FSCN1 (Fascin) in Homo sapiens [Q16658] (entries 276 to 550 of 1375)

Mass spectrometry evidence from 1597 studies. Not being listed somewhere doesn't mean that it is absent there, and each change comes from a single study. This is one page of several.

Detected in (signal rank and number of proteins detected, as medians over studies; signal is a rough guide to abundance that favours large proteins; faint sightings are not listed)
- hepatic progenitor cells | no. 180 of 3400 (1 study)
- foreskin fibroblasts | no. 170 of 3000 (3 studies, 91 to 420)
- glioblastoma tumor | no. 170 of 3100 (1 study)
- bone marrow mesenchymal progenitor cells | no. 180 of 3500 (1 study)
- hTERT-BJ-5ta fibroblasts | no. 150 of 2300 (1 study)
- UPMM3 cells | no. 180 of 3200 (1 study)
- HUVEC-CS cells | no. 240 of 5900 (1 study)
- colon cancer cells | no. 240 of 6100 (1 study)
- MelJuso cells | no. 180 of 3400 (1 study)
- 1BR3-hTERT cells | no. 270 of 7400 (1 study)
- BT40 cells | no. 210 of 4600 (1 study)
- ReN-derived astrocytes | no. 150 of 2300 (1 study)
- Merkel cell carcinoma xenograft tumor (Homo sapiens with Mus musculus) | no. 330 of 11000 (1 study)
- embryonic stem cells | no. 270 of 7100 (6 studies, 200 to 690)
- organotypic epidermis | no. 260 of 6700 (1 study)
- MRC-5 cells | no. 190 of 3500 (3 studies, 97 to 350)
- SNU-C5 cells (Homo sapiens with Escherichia coli) | no. 300 of 9100 (1 study)
- SGBS preadipocytes | no. 160 of 2600 (1 study)
- A431 cells | no. 250 of 6200 (4 studies, 150 to 320)
- NCH82 cells | no. 160 of 2600 (1 study)
- 3D bone model | no. 190 of 3300 (1 study)
- intestinal epithelial cell monolayers | no. 240 of 5500 (1 study)
- placental villi | no. 180 of 3200 (1 study)
- iPSC-derived cardiomyocytes | no. 220 of 4600 (8 studies, middle half 140 to 330)
- ChiPS4 cells | no. 200 of 3900 (1 study)
- umbilical vein endothelial cells | no. 210 of 4100 (6 studies, 65 to 460)
- SW48 cells | no. 190 of 3400 (1 study)
- T-ALL cells | no. 280 of 7500 (1 study)
- H4 neuroglioma cells | no. 190 of 3500 (1 study)
- A549 cells | no. 260 of 6200 (31 studies, middle half 210 to 350)
- PeTa cells | no. 200 of 3700 (1 study)
- DAOY cells | no. 250 of 5900 (2 studies, 170 to 340)
- NCI-H292 cells | no. 150 of 2000 (1 study)
- glioblastoma | no. 190 of 3400 (8 studies, middle half 110 to 290)
- C-28/I2 cells | no. 200 of 3800 (1 study)
- prostate cancer cells | no. 280 of 7100 (3 studies, 130 to 1800)
- retina | no. 210 of 4100 (2 studies, 200 to 220)
- TIG-3 cells | no. 270 of 6700 (1 study)
- brainstem | no. 210 of 4000 (1 study)
- HFF-1 cells (Homo sapiens with Monkeypox virus) | no. 180 of 3000 (1 study)
- A549 cells (Homo sapiens with Influenza A virus) | no. 280 of 7100 (4 studies, 220 to 1400)
- RPE1 cells | no. 180 of 3000 (6 studies, 140 to 380)
- cardiac fibroblasts | no. 190 of 3200 (2 studies, 110 to 280)
- cancer cell lines | no. 280 of 6900 (2 studies, 250 to 320)
- KGN cells | no. 220 of 4100 (3 studies, 100 to 310)
- 1411H cells | no. 160 of 2100 (1 study)
- trophectoderm stem cells | no. 190 of 3000 (1 study)
- white matter | no. 150 of 2000 (6 studies, 65 to 320)
- NB4 cells | no. 240 of 4900 (2 studies, 38 to 440)
- differentiated neurons | no. 200 of 3200 (1 study)
- hippocampus | no. 220 of 4100 (4 studies, 93 to 370)
- WaGa cells (Homo sapiens with Merkel cell polyomavirus) | no. 220 of 4200 (1 study)
- HAP1 cells | no. 290 of 7000 (12 studies, middle half 250 to 340)
- A549 cells (Homo sapiens with Human adenovirus C serotype 5) | no. 260 of 5600 (1 study)
- occipital cortex | no. 220 of 3800 (1 study)
- LN-229 cells | no. 160 of 2000 (2 studies, 140 to 170)
- H226 cells | no. 200 of 3100 (1 study)
- H1299 cells | no. 300 of 7300 (3 studies, 110 to 570)
- SNU-C5 cells | no. 320 of 8000 (1 study)
- kidney organoids | no. 220 of 3800 (2 studies, 140 to 300)
- THP-1 cells (Homo sapiens with Semliki Forest virus) | no. 250 of 4900 (1 study)
- KM12L4a cells | no. 270 of 5600 (1 study)
- QBI-293 cells | no. 300 of 7000 (1 study)
- skin organoid epidermis | no. 300 of 7100 (1 study)
- MDA-MB-436 cells | no. 150 of 1600 (1 study)
- olfactory bulb | no. 200 of 3000 (2 studies, 170 to 230)
- SU-DIPGXIII cells | no. 190 of 2600 (1 study)
- HT-1080 cells | no. 260 of 5000 (5 studies, 170 to 480)
- 92-1 cells | no. 200 of 2900 (1 study)
- LP-1 cells | no. 340 of 8100 (1 study)
- iPSC-derived cardiomyocyte differentiation culture | no. 250 of 4400 (1 study)
- SK-OV-3 cells | no. 240 of 3900 (5 studies, 100 to 660)
- RKO cells | no. 280 of 5200 (9 studies, middle half 210 to 370)
- A375R cells | no. 290 of 5600 (1 study)
- HPAF-II cells | no. 200 of 2700 (3 studies, 160 to 230)
- testicular peritubular cells | no. 200 of 2600 (2 studies, 170 to 220)
- iPSC-derived neural stem cells (Homo sapiens with Zika virus) | no. 150 of 1500 (1 study)
- RC-K8 cells | no. 350 of 7800 (1 study)
- iPSC-derived skeletal muscle cells | no. 130 of 1200 (1 study)
- parietal cortex | no. 240 of 3700 (1 study)
- iPSC-derived neural stem cells (Homo sapiens with Dengue virus) | no. 150 of 1500 (1 study)
- Hs 578T cells | no. 300 of 5600 (2 studies, 140 to 460)
- A1847 cells | no. 260 of 4400 (1 study)
- SNU-475 cells | no. 130 of 1000 (1 study)
- enteroids | no. 320 of 6300 (1 study)
- medulla oblongata | no. 220 of 2900 (1 study)
- temporal lobe | no. 250 of 3800 (1 study)
- pancreatic duct-like organoids | no. 300 of 5200 (2 studies, 190 to 400)
- bone marrow mesenchymal stromal cells | no. 290 of 4800 (2 studies, 120 to 450)
- trophoblast stem cells | no. 300 of 5200 (2 studies, 280 to 320)
- A549 cells (Homo sapiens with Simian adenovirus Y25 with Severe acute respiratory syndrome coronavirus 2) | no. 330 of 6400 (1 study)
- meningioma | no. 140 of 1100 (3 studies, 97 to 220)
- MEG-01 cells | no. 360 of 7300 (2 studies, 120 to 590)
- THP-1 cells | no. 280 of 4400 (20 studies, middle half 120 to 440)
- iPS cells | no. 240 of 3400 (5 studies, 180 to 250)
- adipose-derived stem cells | no. 240 of 3100 (1 study)
- low-grade serous ovarian carcinoma cell lines | no. 320 of 5500 (1 study)
- HFFF-TERT fibroblasts (Homo sapiens with Human betaherpesvirus 5) | no. 360 of 7000 (2 studies, 230 to 490)
- SW1710 cells | no. 220 of 2500 (1 study)
- iPSC-derived neural stem cells | no. 170 of 1500 (1 study)
- synovial fibroblasts | no. 200 of 2200 (3 studies, 95 to 1100)
- hepatic stellate cells | no. 350 of 6400 (1 study)
- melanoma | no. 370 of 7300 (3 studies, 350 to 500)
- astrocytes (Homo sapiens with Severe acute respiratory syndrome coronavirus 2) | no. 320 of 5600 (1 study)
- JHOC-5 cells | no. 360 of 6900 (2 studies, 200 to 520)
- SW480 cells | no. 350 of 6500 (9 studies, middle half 220 to 780)
- PEER cells | no. 260 of 3400 (1 study)
- HEL cells | no. 330 of 5500 (1 study)
- NCI-H660 cells | no. 430 of 9500 (1 study)
- placental villi (Homo sapiens with Zika virus) | no. 260 of 3200 (1 study)
- gastric cancer cell lines | no. 390 of 7500 (1 study)
- bone marrow leukemic blasts | no. 210 of 2200 (1 study)
- ovarian tumor | no. 390 of 7300 (3 studies, 240 to 700)
- COR-L24 cells | no. 420 of 8500 (1 study)
- Caki-1 cells | no. 220 of 2200 (3 studies, 110 to 310)
- HCC1937 cells | no. 300 of 4100 (1 study)
- dentate gyrus | no. 320 of 4900 (1 study)
- intervertebral disc (Homo sapiens with Mycobacterium tuberculosis) | no. 170 of 1400 (1 study)
- placenta | no. 190 of 1600 (3 studies, 180 to 310)
- LPS141 cells | no. 380 of 6600 (1 study)
- menstrual blood-derived mesenchymal stem cells | no. 170 of 1300 (1 study)
- stem cell-derived cerebral organoids | no. 350 of 5600 (1 study)
- mobilized peripheral blood CD34+ cells | no. 430 of 8300 (1 study)
- CuFi-5 cells | no. 290 of 3700 (1 study)
- valve interstitial cells | no. 420 of 7600 (1 study)
- dorsolateral prefrontal cortex | no. 260 of 2800 (1 study)
- A549 cells (Homo sapiens with Severe acute respiratory syndrome coronavirus 2) | no. 310 of 4100 (4 studies, 220 to 400)
- metastatic pancreatic ductal adenocarcinoma tumor | no. 400 of 7000 (1 study)
- urothelial tumoroids | no. 300 of 3800 (1 study)
- hepatocyte-like cells | no. 280 of 3300 (1 study)
- EBC-1 cells | no. 340 of 5000 (2 studies, 140 to 550)
- HD-MB03 cells | no. 320 of 4300 (2 studies, 170 to 470)
- HEK293 Flp-In cells | no. 450 of 8400 (1 study)
- motor cortex | no. 270 of 3000 (1 study)
- aortic smooth muscle cells | no. 360 of 5300 (1 study)
- endometrial stromal cells | no. 180 of 1300 (1 study)
- UM-UC-3 cells | no. 320 of 4100 (2 studies, 110 to 530)
- imBMEP-A cells | no. 300 of 3500 (1 study)
- pancreatic tumor | no. 360 of 5100 (4 studies, 170 to 570)
- NCI-H23 cells | no. 370 of 5400 (2 studies, 200 to 540)
- iPSC-derived cardioids | no. 340 of 4600 (1 study)
- SF188 cells | no. 260 of 2800 (1 study)
- DU145 cells | no. 400 of 6200 (2 studies, 310 to 490)
- HMEC-1 cells | no. 290 of 3300 (1 study)
- lung adenocarcinoma cells | no. 380 of 5600 (3 studies, 170 to 920)
- H1975 cells | no. 280 of 3000 (1 study)
- CHME3 cells | no. 310 of 3800 (1 study)
- AC16 cells (Homo sapiens with Severe acute respiratory syndrome coronavirus 2) | no. 340 of 4400 (1 study)
- CaOV3 cells | no. 370 of 5000 (1 study)
- Flp-In T-REx 293 cells | no. 470 of 8300 (1 study)
- HFF-1 cells (Homo sapiens with Human betaherpesvirus 5) | no. 370 of 5100 (1 study)
- synovial membrane | no. 440 of 7000 (1 study)
- skin dermal-epidermal junction | no. 160 of 920 (1 study)
- pancreatic stellate cells | no. 270 of 2600 (2 studies, 110 to 430)
- SUIT-2 cells | no. 250 of 2300 (2 studies, 210 to 290)
- HK-2 cells (Homo sapiens with Severe acute respiratory syndrome coronavirus 2) | no. 350 of 4300 (1 study)
- HBLAK cells | no. 260 of 2400 (1 study)
- BJ fibroblasts | no. 260 of 2500 (1 study)
- HEK293 cells | no. 390 of 5400 (53 studies, middle half 290 to 630)
- prefrontal cortex | no. 220 of 1600 (3 studies, 180 to 300)
- aortic valve | no. 330 of 3800 (1 study)
- SKOV3-IP1 cells | no. 430 of 6300 (1 study)
- jejunal enteroids | no. 440 of 6700 (1 study)
- U-87 MG cells | no. 390 of 5200 (4 studies, 190 to 600)
- leukemic stem/progenitor cells | no. 480 of 7800 (1 study)
- NCI-H1568 cells | no. 460 of 7200 (1 study)
- trigeminal ganglion | no. 260 of 2300 (1 study)
- MKN cells | no. 260 of 2200 (1 study)
- MOLM-13 cells | no. 380 of 4800 (4 studies, 180 to 570)
- SW620 cells | no. 390 of 5000 (6 studies, 250 to 460)
- CD34+ hematopoietic stem/progenitor cells | no. 460 of 7000 (1 study)
- A549-ACE2 cells (Homo sapiens with Severe acute respiratory syndrome-related coronavirus) | no. 420 of 5700 (1 study)
- astrocytes (Homo sapiens with Human immunodeficiency virus 1 with Severe acute respiratory syndrome coronavirus 2) | no. 420 of 5600 (1 study)
- ovarian carcinoma | no. 370 of 4400 (1 study)
- A549-ACE2 cells (Homo sapiens with Severe acute respiratory syndrome coronavirus 2) | no. 420 of 5700 (3 studies, 350 to 800)
- HPAC cells | no. 280 of 2400 (3 studies, 210 to 370)
- temporal cortex | no. 390 of 4800 (2 studies, 390 to 400)
- glomeruli | no. 230 of 1600 (3 studies, 160 to 350)
- CFPAC-1 cells | no. 270 of 2200 (2 studies, 210 to 330)
- GAMG cells | no. 490 of 7000 (2 studies, 330 to 640)
- A549-ACE2 cells | no. 440 of 5700 (3 studies, 420 to 780)
- cholangiocytes | no. 500 of 7500 (1 study)
- NT2 cells | no. 460 of 6100 (2 studies, 310 to 610)
- glomerulus | no. 240 of 1600 (6 studies, 160 to 580)
- KM12SM cells | no. 490 of 6700 (1 study)
- low-grade serous ovarian cancer cells | no. 350 of 3400 (1 study)
- skeletal muscle myotubes | no. 350 of 3400 (2 studies, 290 to 410)
- osteoblasts | no. 500 of 7100 (1 study)
- ovary | no. 360 of 3600 (2 studies, 290 to 430)
- SNU-387 cells | no. 480 of 6300 (2 studies, 360 to 590)
- HLE-B3 cells | no. 410 of 4600 (1 study)
- glioblastoma stem cells | no. 330 of 2900 (2 studies, 65 to 590)
- naive pluripotent stem cells | no. 400 of 4300 (1 study)
- anus | no. 310 of 2600 (1 study)
- H1688 cells | no. 280 of 2200 (1 study)
- metastatic tumor | no. 280 of 2100 (1 study)
- spleen | no. 350 of 3200 (1 study)
- cardiac microtissue | no. 350 of 3300 (1 study)
- tumor pericytes | no. 460 of 5600 (1 study)
- induced hepatocytes | no. 470 of 5900 (1 study)
- CD4+ CAR-T cells | no. 440 of 5100 (1 study)
- lymphoma cell lines | no. 590 of 9100 (1 study)
- coronary artery smooth muscle cells | no. 380 of 3600 (2 studies, 350 to 400)
- HepG2 cells | no. 480 of 5700 (22 studies, middle half 270 to 720)
- embryo | no. 220 of 1200 (1 study)
- SU.86.86 cells | no. 570 of 7900 (1 study)
- lymph node perfusate | no. 240 of 1500 (1 study)
- KURAMOCHI cells | no. 460 of 5100 (1 study)
- neuroblastoma cells | no. 340 of 2700 (2 studies, 100 to 570)
- HL-60 cells | no. 500 of 5800 (2 studies, 200 to 790)
- cardiac organoids | no. 480 of 5200 (2 studies, 330 to 620)
- PNT1A cells | no. 480 of 5300 (1 study)
- breast | no. 310 of 2300 (6 studies, 220 to 880)
- dermis | no. 320 of 2300 (3 studies, 210 to 450)
- ERα-CALUX cells | no. 460 of 4700 (1 study)
- follicular fluid | no. 210 of 980 (1 study)
- Panc 10.05 cells | no. 500 of 5500 (1 study)
- brain parenchyma | no. 160 of 570 (1 study)
- intervertebral disc | no. 250 of 1400 (1 study)
- retinal pigment epithelium | no. 570 of 7100 (1 study)
- pancreatic ductal adenocarcinoma xenograft (Homo sapiens with Mus musculus) | no. 360 of 2800 (1 study)
- SK-MEL-147 cells | no. 610 of 8000 (1 study)
- A2780 cells | no. 540 of 6100 (4 studies, 260 to 2300)
- monocyte-derived dendritic cells | no. 330 of 2100 (1 study)
- Patu-T cells | no. 380 of 2800 (1 study)
- A549-hACE2 cells (Homo sapiens with Severe acute respiratory syndrome coronavirus 2) | no. 590 of 6700 (1 study)
- olfactory mucosa | no. 420 of 3300 (1 study)
- VL-17A cells | no. 560 of 6100 (1 study)
- hematopoietic stem cells | no. 420 of 3500 (1 study)
- HSC-6 cells | no. 410 of 3200 (1 study)
- adrenal gland | no. 580 of 6300 (3 studies, 380 to 600)
- D283 Med cells | no. 710 of 9600 (1 study)
- renal proximal tubular epithelial cells (Homo sapiens with BK polyomavirus) | no. 630 of 7500 (1 study)
- renal proximal tubular epithelial cells | no. 630 of 7500 (1 study)
- amnion | no. 340 of 2100 (1 study)
- brown adipocytes | no. 410 of 3100 (1 study)
- cultured cancer cells | no. 680 of 8300 (1 study)
- melanoma tumor | no. 390 of 2700 (1 study)
- Flp-In 293 cells | no. 650 of 7700 (1 study)
- urinary bladder | no. 410 of 3100 (2 studies, 250 to 580)
- SCC-25 cells | no. 420 of 3300 (1 study)
- acute myeloid leukemia cells | no. 490 of 4300 (1 study)
- DKFZ-BT66 cells | no. 560 of 5700 (1 study)
- sural nerve | no. 230 of 920 (1 study)
- U251 cells | no. 560 of 5400 (3 studies, 87 to 890)
- peripheral blood leukocytes | no. 480 of 4100 (1 study)
- HSMM-C3 cells | no. 490 of 4100 (1 study)
- BEAS-2B cells | no. 380 of 2500 (3 studies, 150 to 500)
- ES-2 cells | no. 540 of 4800 (1 study)
- Expi293F cells | no. 460 of 3400 (1 study)
- vertebra | no. 590 of 5700 (1 study)
- testis | no. 490 of 3900 (2 studies, 110 to 870)
- adipose tissue mast cells | no. 430 of 3000 (1 study)
- WPMY-1 cells | no. 440 of 3100 (1 study)
- NUGC cells | no. 380 of 2200 (1 study)
- skin | no. 340 of 1800 (15 studies, middle half 260 to 360)
- T-REx-293 cells | no. 670 of 7100 (2 studies, 560 to 780)
- cerebellum | no. 490 of 3700 (5 studies, 380 to 1300)
- lung tumor | no. 550 of 4700 (5 studies, 250 to 1000)
- blood | no. 250 of 950 (3 studies, 160 to 510)
- Huh7 xenograft tumor (Homo sapiens with Mus musculus) | no. 540 of 4400 (1 study)
- SaOS-2 cells | no. 590 of 5400 (2 studies, 230 to 960)
- breast lobules | no. 240 of 900 (1 study)
- MDA-MB-231-LM2 cells | no. 610 of 5600 (1 study)
- LM2 cells | no. 700 of 7400 (1 study)
- myospheres | no. 410 of 2500 (1 study)
- PL45 cells | no. 410 of 2500 (1 study)
- dental pulp | no. 240 of 870 (1 study)
- pancreatic tumor stroma | no. 360 of 1900 (1 study)
- pelvis | no. 620 of 5400 (1 study)
- monocyte-derived macrophages | no. 520 of 3900 (10 studies, middle half 360 to 860)
- cultured adipocytes | no. 650 of 6000 (1 study)
- CD34+ bone marrow cells | no. 540 of 4100 (1 study)
- pleura | no. 630 of 5500 (1 study)
- alveolar type 2 epithelial cells | no. 430 of 2600 (1 study)